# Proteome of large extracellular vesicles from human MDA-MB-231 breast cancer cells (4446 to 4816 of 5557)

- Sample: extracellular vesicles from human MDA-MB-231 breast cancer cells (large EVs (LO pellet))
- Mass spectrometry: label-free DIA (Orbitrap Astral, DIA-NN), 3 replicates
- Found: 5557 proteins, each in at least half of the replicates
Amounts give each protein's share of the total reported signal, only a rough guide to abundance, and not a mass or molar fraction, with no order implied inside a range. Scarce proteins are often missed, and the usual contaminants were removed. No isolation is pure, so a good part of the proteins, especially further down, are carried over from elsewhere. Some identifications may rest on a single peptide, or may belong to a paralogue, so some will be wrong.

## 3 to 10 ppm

| gene name | protein name |
| --- | --- |
| AACS | Acetoacetyl-CoA synthetase |
| ABCF3 | ATP-binding cassette sub-family F member 3 |
| ABLIM1 | Actin-binding LIM protein 1 |
| ABRAXAS2 | BRISC complex subunit Abraxas 2 |
| ACAA1 | 3-ketoacyl-CoA thiolase, peroxisomal |
| ACOX3 | Peroxisomal acyl-coenzyme A oxidase 3 |
| ACP6 | Lysophosphatidic acid phosphatase type 6 |
| ACSF3 | Malonate--CoA ligase ACSF3, mitochondrial |
| ACYP2 | Acylphosphatase-2 |
| ADCY6 | Adenylate cyclase type 6 |
| AFAP1 | Actin filament-associated protein 1 |
| AFAP1L2 | Actin filament-associated protein 1-like 2 |
| AKAP8L | A-kinase anchor protein 8-like |
| ALDH5A1 | Succinate-semialdehyde dehydrogenase, mitochondrial |
| ALDH6A1 | Methylmalonate-semialdehyde/malonate-semialdehyde dehydrogenase [acylating], mitochondrial |
| ALG14 | UDP-N-acetylglucosamine transferase subunit ALG14 |
| AMPD3 | AMP deaminase 3 |
| ANAPC10 | Anaphase-promoting complex subunit 10 |
| ANAPC2 | Anaphase-promoting complex subunit 2 |
| ANKRD46 | Ankyrin repeat domain-containing protein 46 |
| ANKZF1 | tRNA endonuclease ANKZF1 |
| AP1G2 | AP-1 complex subunit gamma-like 2 |
| APBB1IP | Amyloid beta A4 precursor protein-binding family B member 1-interacting protein |
| APOBEC3B | DNA dC->dU-editing enzyme APOBEC-3B |
| ARHGAP10 | Rho GTPase-activating protein 10 |
| ARL15 | ADP-ribosylation factor-like protein 15 |
| ARMC1 | Armadillo repeat-containing protein 1 |
| ARRDC3 | Arrestin domain-containing protein 3 |
| ARSG | Arylsulfatase G |
| ARV1 | Protein ARV1 |
| ATF6 | Cyclic AMP-dependent transcription factor ATF-6 alpha |
| ATG5 | Autophagy protein 5 |
| ATL1 | Atlastin-1 |
| ATOX1 | Copper transport protein ATOX1 |
| ATP5PF | ATP synthase peripheral stalk subunit F6, mitochondrial |
| BCKDK | Branched-chain alpha-ketoacid dehydrogenase kinase |
| BCL2L12 | Bcl-2-like protein 12 |
| BECN1 | Beclin-1 |
| BIN3 | Bridging integrator 3 |
| BIRC2 | Baculoviral IAP repeat-containing protein 2 |
| BLTP2 | Bridge-like lipid transfer protein family member 2 |
| BPHL | Serine hydrolase BPHL |
| BRI3 | Membrane protein BRI3 |
| BTAF1 | TATA-binding protein-associated factor 172 |
| C12orf57 | Protein C10 |
| C8orf82 | UPF0598 protein C8orf82 |
| CA13 | Carbonic anhydrase 13 |
| CAB39L | Calcium-binding protein 39-like |
| CALHM2 | Calcium homeostasis modulator protein 2 |
| CBLB | E3 ubiquitin-protein ligase CBL-B |
| CBR3 | Carbonyl reductase [NADPH] 3 |
| CC2D1A | Coiled-coil and C2 domain-containing protein 1A |
| CCDC124 | Coiled-coil domain-containing protein 124 |
| CCDC168 | Leucine-rich repeat transmembrane protein CCDC168 |
| CCDC50 | Coiled-coil domain-containing protein 50 |
| CCDC93 | Coiled-coil domain-containing protein 93 |
| CDK11B | Cyclin-dependent kinase 11B |
| CDK6 | Cyclin-dependent kinase 6 |
| CDK9 | Cyclin-dependent kinase 9 |
| CEP350 | Centrosome-associated protein 350 |
| CHCHD4 | Mitochondrial intermembrane space import and assembly protein 40 |
| CHCHD6 | MICOS complex subunit MIC25 |
| CHEK1 | Serine/threonine-protein kinase Chk1 |
| CHST11 | Carbohydrate sulfotransferase 11 |
| CHSY1 | Chondroitin sulfate synthase 1 |
| CHUK | Inhibitor of nuclear factor kappa-B kinase subunit alpha |
| CKMT2 | Creatine kinase S-type, mitochondrial |
| CLIC6 | Chloride intracellular channel protein 6 |
| CNOT10 | CCR4-NOT transcription complex subunit 10 |
| CNOT9 | CCR4-NOT transcription complex subunit 9 |
| COA6 | Cytochrome c oxidase assembly factor 6 homolog |
| COG5 | Conserved oligomeric Golgi complex subunit 5 |
| COG7 | Conserved oligomeric Golgi complex subunit 7 |
| COG8 | Conserved oligomeric Golgi complex subunit 8 |
| COMMD10 | COMM domain-containing protein 10 |
| COMMD8 | COMM domain-containing protein 8 |
| COMMD9 | COMM domain-containing protein 9 |
| CP | Ceruloplasmin |
| CPA4 | Carboxypeptidase A4 |
| CPSF3 | Cleavage and polyadenylation specificity factor subunit 3 |
| CSNK1D | Casein kinase I isoform delta |
| CSPG4 | Chondroitin sulfate proteoglycan 4 |
| CST1 | Cystatin-SN |
| DAPK3 | Death-associated protein kinase 3 |
| DCAF7 | DDB1- and CUL4-associated factor 7 |
| DCAF8 | DDB1- and CUL4-associated factor 8 |
| DCUN1D5 | DCN1-like protein 5 |
| DDR1 | Epithelial discoidin domain-containing receptor 1 |
| DDX23 | Probable ATP-dependent RNA helicase DDX23 |
| DDX24 | ATP-dependent RNA helicase DDX24 |
| DDX56 | Probable ATP-dependent RNA helicase DDX56 |
| DDX60 | Probable ATP-dependent RNA helicase DDX60 |
| DENND11 | DENN domain-containing protein 11 |
| DGCR2 | Integral membrane protein DGCR2/IDD |
| DHX16 | Pre-mRNA-splicing factor ATP-dependent RNA helicase DHX16 |
| DIAPH2 | Protein diaphanous homolog 2 |
| DICER1 | Endoribonuclease Dicer |
| DIPK1A | Divergent protein kinase domain 1A |
| DIPK1B | Divergent protein kinase domain 1B |
| DLGAP5 | Disks large-associated protein 5 |
| DNAAF10 | Dynein axonemal assembly factor 10 |
| DNAJB9 | DnaJ homolog subfamily B member 9 |
| DNM1 | Dynamin-1 |
| DNTTIP2 | Deoxynucleotidyltransferase terminal-interacting protein 2 |
| DOK1 | Docking protein 1 |
| EIF2AK3 | Eukaryotic translation initiation factor 2-alpha kinase 3 |
| EMD | Emerin |
| ENAH | Protein enabled homolog |
| EPN2 | Epsin-2 |
| EXOC6 | Exocyst complex component 6 |
| FAM91A1 | Protein FAM91A1 |
| FBXL2 | F-box/LRR-repeat protein 2 |
| FBXO21 | F-box only protein 21 |
| FBXO22 | F-box only protein 22 |
| FKTN | Ribitol-5-phosphate transferase FKTN |
| FLCN | Folliculin |
| FMC1 | Protein FMC1 homolog |
| FMNL3 | Formin-like protein 3 |
| FNTB | Protein farnesyltransferase subunit beta |
| FUT4 | Alpha-(1,3)-fucosyltransferase 4 |
| GALNT11 | Polypeptide N-acetylgalactosaminyltransferase 11 |
| GATC | Glutamyl-tRNA(Gln) amidotransferase subunit C, mitochondrial |
| GATD3 | Glutamine amidotransferase-like class 1 domain-containing protein 3, mitochondrial |
| GCFC2 | Intron Large complex component GCFC2 |
| GGPS1 | Geranylgeranyl pyrophosphate synthase |
| GLRX2 | Glutaredoxin-2, mitochondrial |
| GNL3L | Guanine nucleotide-binding protein-like 3-like protein |
| GOLGA4 | Golgin subfamily A member 4 |
| GPX1 | Glutathione peroxidase 1 |
| GRAMD1A | Protein Aster-A |
| GRK2 | Beta-adrenergic receptor kinase 1 |
| GSTT2 | Glutathione S-transferase theta-2 |
| GTF2I | General transcription factor II-I |
| GTF3C1 | General transcription factor 3C polypeptide 1 |
| H2AC6 | Histone H2A type 1-C |
| HAT1 | Histone acetyltransferase type B catalytic subunit |
| HAX1 | HCLS1-associated protein X-1 |
| HDGFL2 | Hepatoma-derived growth factor-related protein 2 |
| HEATR3 | HEAT repeat-containing protein 3 |
| HIF1AN | Hypoxia-inducible factor 1-alpha inhibitor |
| HIKESHI | Protein Hikeshi |
| HNRNPA0 | Heterogeneous nuclear ribonucleoprotein A0 |
| HNRNPH3 | Heterogeneous nuclear ribonucleoprotein H3 |
| HNRNPLL | Heterogeneous nuclear ribonucleoprotein L-like |
| HNRNPUL1 | Heterogeneous nuclear ribonucleoprotein U-like protein 1 |
| HOOK3 | Protein Hook homolog 3 |
| HSPA1L | Heat shock 70 kDa protein 1-like |
| IAH1 | Isoamyl acetate-hydrolyzing esterase 1 homolog |
| IFIT5 | Interferon-induced protein with tetratricopeptide repeats 5 |
| IFNGR1 | Interferon gamma receptor 1 |
| IGBP1 | Immunoglobulin-binding protein 1 |
| IGF2BP2 | Insulin-like growth factor 2 mRNA-binding protein 2 |
| IGF2BP3 | Insulin-like growth factor 2 mRNA-binding protein 3 |
| INPP5F | Phosphatidylinositide phosphatase SAC2 |
| INTS13 | Integrator complex subunit 13 |
| IREB2 | Iron-responsive element-binding protein 2 |
| IRF3 | Interferon regulatory factor 3 |
| ITGB2 | Integrin beta-2 |
| JCHAIN | Immunoglobulin J chain |
| KCTD5 | BTB/POZ domain-containing protein KCTD5 |
| KIF15 | Kinesin-like protein KIF15 |
| KIF20B | Kinesin-like protein KIF20B |
| KIFAP3 | Kinesin-associated protein 3 |
| LARP4B | La-related protein 4B |
| LEPROTL1 | Leptin receptor overlapping transcript-like 1 |
| LIG1 | DNA ligase 1 |
| LIX1L | LIX1-like protein |
| LRIG2 | Leucine-rich repeats and immunoglobulin-like domains protein 2 |
| LRRFIP1 | Leucine-rich repeat flightless-interacting protein 1 |
| LSM12 | Protein LSM12 |
| LYPLAL1 | Lysophospholipase-like protein 1 |
| MAN1A2 | Mannosyl-oligosaccharide 1,2-alpha-mannosidase IB |
| MAN2B2 | Epididymis-specific alpha-mannosidase |
| MAN2C1 | Alpha-mannosidase 2C1 |
| MAP3K11 | Mitogen-activated protein kinase kinase kinase 11 |
| MAPK13 | Mitogen-activated protein kinase 13 |
| MAPK3 | Mitogen-activated protein kinase 3 |
| MARK3 | MAP/microtubule affinity-regulating kinase 3 |
| MBTPS1 | Membrane-bound transcription factor site-1 protease |
| MCCC1 | Methylcrotonoyl-CoA carboxylase subunit alpha, mitochondrial |
| MDC1 | Mediator of DNA damage checkpoint protein 1 |
| MFSD3 | Major facilitator superfamily domain-containing protein 3 |
| MFSD6 | Major facilitator superfamily domain-containing protein 6 |
| MGME1 | Mitochondrial genome maintenance exonuclease 1 |
| MICAL1 | [F-actin]-monooxygenase MICAL1 |
| MICAL3 | [F-actin]-monooxygenase MICAL3 |
| MICALL1 | MICAL-like protein 1 |
| MINK1 | Misshapen-like kinase 1 |
| MLYCD | Malonyl-CoA decarboxylase, mitochondrial |
| MOB2 | MOB kinase activator 2 |
| MON1A | Vacuolar fusion protein MON1 homolog A |
| MPP1 | 55 kDa erythrocyte membrane protein |
| MRC2 | C-type mannose receptor 2 |
| MRPL30 | Large ribosomal subunit protein uL30m |
| MT-CO3 | Cytochrome c oxidase subunit 3 |
| MTCL1 | Microtubule cross-linking factor 1 |
| MTERF3 | Transcription termination factor 3, mitochondrial |
| MTMR9 | Myotubularin-related protein 9 |
| MYCBP2 | E3 ubiquitin-protein ligase MYCBP2 |
| NADK | NAD kinase |
| NAGPA | N-acetylglucosamine-1-phosphodiester alpha-N-acetylglucosaminidase |
| NAPRT | Nicotinate phosphoribosyltransferase |
| NBAS | NBAS subunit of NRZ tethering complex |
| NCK1 | SH2/SH3 adapter protein NCK1 |
| NDC80 | Kinetochore protein NDC80 homolog |
| NDUFC1 | NADH dehydrogenase [ubiquinone] 1 subunit C1, mitochondrial |
| NEK9 | Serine/threonine-protein kinase Nek9 |
| NHP2 | H/ACA ribonucleoprotein complex subunit 2 |
| NMT2 | Glycylpeptide N-tetradecanoyltransferase 2 |
| NOC4L | Nucleolar complex protein 4 homolog |
| NRSN2 | Neurensin-2 |
| NT5C3A | Cytosolic 5'-nucleotidase 3A |
| NUDT8 | Mitochondrial coenzyme A diphosphatase NUDT8 |
| NUP133 | Nuclear pore complex protein Nup133 |
| NUP43 | Nucleoporin Nup43 |
| OIT3 | Oncoprotein-induced transcript 3 protein |
| OXNAD1 | Oxidoreductase NAD-binding domain-containing protein 1 |
| PAG1 | Phosphoprotein associated with glycosphingolipid-enriched microdomains 1 |
| PAIP2 | Polyadenylate-binding protein-interacting protein 2 |
| PALS1 | Protein PALS1 |
| PAXBP1 | PAX3- and PAX7-binding protein 1 |
| PAXX | Protein PAXX |
| PCBP3 | Poly(rC)-binding protein 3 |
| PDCD11 | Protein RRP5 homolog |
| PDE8A | High affinity cAMP-specific and IBMX-insensitive 3',5'-cyclic phosphodiesterase 8A |
| PDGFC | Platelet-derived growth factor C |
| PDLIM4 | PDZ and LIM domain protein 4 |
| PDS5B | Sister chromatid cohesion protein PDS5 homolog B |
| PELP1 | Proline-, glutamic acid- and leucine-rich protein 1 |
| PEX13 | Peroxisomal membrane protein PEX13 |
| PGGT1B | Geranylgeranyl transferase type-1 subunit beta |
| PKMYT1 | Membrane-associated tyrosine- and threonine-specific cdc2-inhibitory kinase |
| PKP4 | Plakophilin-4 |
| PLEKHA5 | Pleckstrin homology domain-containing family A member 5 |
| PLEKHA6 | Pleckstrin homology domain-containing family A member 6 |
| PNKD | Probable thioesterase PNKD |
| POLG | DNA polymerase subunit gamma-1 |
| POLR2C | DNA-directed RNA polymerase II subunit RPB3 |
| POLR2G | DNA-directed RNA polymerase II subunit RPB7 |
| PPIH | Peptidyl-prolyl cis-trans isomerase H |
| PPIL3 | Peptidyl-prolyl cis-trans isomerase-like 3 |
| PPIP5K2 | Inositol hexakisphosphate and diphosphoinositol-pentakisphosphate kinase 2 |
| PRAG1 | Inactive tyrosine-protein kinase PRAG1 |
| PROCR | Endothelial protein C receptor |
| PRPF38A | Pre-mRNA-splicing factor 38A |
| PRPF4 | U4/U6 small nuclear ribonucleoprotein Prp4 |
| PRPSAP1 | Phosphoribosyl pyrophosphate synthase-associated protein 1 |
| PSMG3 | Proteasome assembly chaperone 3 |
| PTPN9 | Tyrosine-protein phosphatase non-receptor type 9 |
| PXK | PX domain-containing protein kinase-like protein |
| PYCR1 | Pyrroline-5-carboxylate reductase 1, mitochondrial |
| PYROXD2 | Pyridine nucleotide-disulfide oxidoreductase domain-containing protein 2 |
| QRSL1 | Glutamyl-tRNA(Gln) amidotransferase subunit A, mitochondrial |
| RAB20 | Ras-related protein Rab-20 |
| RAB31 | Ras-related protein Rab-31 |
| RAD21 | Double-strand-break repair protein rad21 homolog |
| RALGAPB | Ral GTPase-activating protein subunit beta |
| RBM10 | RNA-binding protein 10 |
| RBM25 | RNA-binding protein 25 |
| RECK | Reversion-inducing cysteine-rich protein with Kazal motifs |
| RFC3 | Replication factor C subunit 3 |
| RGS10 | Regulator of G-protein signaling 10 |
| RIDA | 2-iminobutanoate/2-iminopropanoate deaminase |
| RIMOC1 | RAB7A-interacting MON1-CCZ1 complex subunit 1 |
| RIOX2 | Ribosomal oxygenase 2 |
| RNASEH2A | Ribonuclease H2 subunit A |
| RNF126 | E3 ubiquitin-protein ligase RNF126 |
| RNF128 | E3 ubiquitin-protein ligase RNF128 |
| RNFT2 | E3 ubiquitin-protein ligase RNFT2 |
| RNMT | mRNA cap guanine-N(7) methyltransferase |
| RPP30 | Ribonuclease P protein subunit p30 |
| RPP38 | Ribonuclease P protein subunit p38 |
| RRM2B | Ribonucleoside-diphosphate reductase subunit M2 B |
| RRP1 | Ribosomal RNA processing protein 1 homolog A |
| RRP15 | RRP15-like protein |
| S100A6 | Protein S100-A6 |
| SCN5A | Sodium channel protein type 5 subunit alpha |
| SERINC5 | Serine incorporator 5 |
| SEZ6L2 | Seizure 6-like protein 2 |
| SF3A2 | Splicing factor 3A subunit 2 |
| SGTB | Small glutamine-rich tetratricopeptide repeat-containing protein beta |
| SH3TC2 | SH3 domain and tetratricopeptide repeat-containing protein 2 |
| SHISA4 | Protein shisa-4 |
| SKIC8 | Superkiller complex protein 8 |
| SLC35A5 | UDP-sugar transporter protein SLC35A5 |
| SLC46A3 | Lysosomal proton-coupled steroid conjugate and bile acid symporter SLC46A3 |
| SMARCA1 | SWI/SNF-related matrix-associated actin-dependent regulator of chromatin subfamily A member 1 |
| SMARCE1 | SWI/SNF-related matrix-associated actin-dependent regulator of chromatin subfamily E member 1 |
| SMG8 | Nonsense-mediated mRNA decay factor SMG8 |
| SMTN | Smoothelin |
| SMYD3 | Histone-lysine N-methyltransferase SMYD3 |
| SNAP47 | Synaptosomal-associated protein 47 |
| SNAPIN | SNARE-associated protein Snapin |
| SNRPF | Small nuclear ribonucleoprotein F |
| SNW1 | SNW domain-containing protein 1 |
| SNX11 | Sorting nexin-11 |
| SNX27 | Sorting nexin-27 |
| SPAG7 | Sperm-associated antigen 7 |
| SPTBN4 | Spectrin beta chain, non-erythrocytic 4 |
| SQLE | Squalene monooxygenase |
| SREK1 | Splicing regulatory glutamine/lysine-rich protein 1 |
| SRP14 | Signal recognition particle 14 kDa protein |
| SRSF10 | Serine/arginine-rich splicing factor 10 |
| ST3GAL6 | Type 2 lactosamine alpha-2,3-sialyltransferase |
| ST6GALNAC4 | Alpha-N-acetyl-neuraminyl-2,3-beta-galactosyl-1,3-N-acetyl-galactosaminide alpha-2,6-sialyltransferase |
| STAM2 | Signal transducing adapter molecule 2 |
| STARD10 | START domain-containing protein 10 |
| STAT5B | Signal transducer and activator of transcription 5B |
| STAT6 | Signal transducer and activator of transcription 6 |
| STEAP2 | Metalloreductase STEAP2 |
| STRN4 | Striatin-4 |
| SUGP2 | SURP and G-patch domain-containing protein 2 |
| TACC2 | Transforming acidic coiled-coil-containing protein 2 |
| TACO1 | Translational activator of cytochrome c oxidase 1 |
| TAMM41 | Phosphatidate cytidylyltransferase, mitochondrial |
| TBC1D23 | TBC1 domain family member 23 |
| TBCB | Tubulin-folding cofactor B |
| TBCC | Tubulin-specific chaperone C |
| TBK1 | Serine/threonine-protein kinase TBK1 |
| TBL1XR1 | F-box-like/WD repeat-containing protein TBL1XR1 |
| TBL2 | Transducin beta-like protein 2 |
| TCAF1 | TRPM8 channel-associated factor 1 |
| TEP1 | Telomerase protein component 1 |
| TGFBRAP1 | Transforming growth factor-beta receptor-associated protein 1 |
| THADA | tRNA (32-2'-O)-methyltransferase regulator THADA |
| THOC6 | THO complex subunit 6 |
| THSD4 | Thrombospondin type-1 domain-containing protein 4 |
| TIE1 | Tyrosine-protein kinase receptor Tie-1 |
| TMBIM6 | Bax inhibitor 1 |
| TMEM101 | Transmembrane protein 101 |
| TMEM126B | Complex I assembly factor TMEM126B, mitochondrial |
| TMEM168 | Transmembrane protein 168 |
| TMEM175 | Endosomal/lysosomal proton channel TMEM175 |
| TMEM186 | Transmembrane protein 186 |
| TMEM219 | Insulin-like growth factor-binding protein 3 receptor |
| TMEM39B | Transmembrane protein 39B |
| TNFRSF1A | Tumor necrosis factor receptor superfamily member 1A |
| TNS3 | Tensin-3 |
| TOM1 | Target of Myb1 membrane trafficking protein |
| TOP3B | DNA topoisomerase 3-beta-1 |
| TPST1 | Protein-tyrosine sulfotransferase 1 |
| TRAF2 | TNF receptor-associated factor 2 |
| TRAPPC8 | Trafficking protein particle complex subunit 8 |
| TRIM47 | E3 ubiquitin-protein ligase TRIM47 |
| TRPM7 | Transient receptor potential cation channel subfamily M member 7 |
| TSC1 | Hamartin |
| TXNRD2 | Thioredoxin reductase 2, mitochondrial |
| UBE2V2 | Ubiquitin-conjugating enzyme E2 variant 2 |
| UBE4B | Ubiquitin conjugation factor E4 B |
| UBQLN4 | Ubiquilin-4 |
| UHRF1 | E3 ubiquitin-protein ligase UHRF1 |
| ULK3 | Serine/threonine-protein kinase ULK3 |
| UPP1 | Uridine phosphorylase 1 |
| URGCP | Up-regulator of cell proliferation |
| USP19 | Ubiquitin carboxyl-terminal hydrolase 19 |
| VCAN | Versican core protein |
| VIPR1 | Vasoactive intestinal polypeptide receptor 1 |
| VLDLR | Very low-density lipoprotein receptor |
| VPS26B | Vacuolar protein sorting-associated protein 26B |
| WARS2 | Tryptophan--tRNA ligase, mitochondrial |
| WDR11 | WD repeat-containing protein 11 |
| WDR18 | WD repeat-containing protein 18 |
| WDR20 | WD repeat-containing protein 20 |
| WIPI2 | WD repeat domain phosphoinositide-interacting protein 2 |
| XAB2 | Pre-mRNA-splicing factor SYF1 |
| XYLT2 | Xylosyltransferase 2 |
| ZC3HAV1L | Zinc finger CCCH-type antiviral protein 1-like |
| ZFYVE16 | Zinc finger FYVE domain-containing protein 16 |
| ZNF185 | Zinc finger protein 185 |
| ZRANB2 | Zinc finger Ran-binding domain-containing protein 2 |
| ZWILCH | Protein zwilch homolog |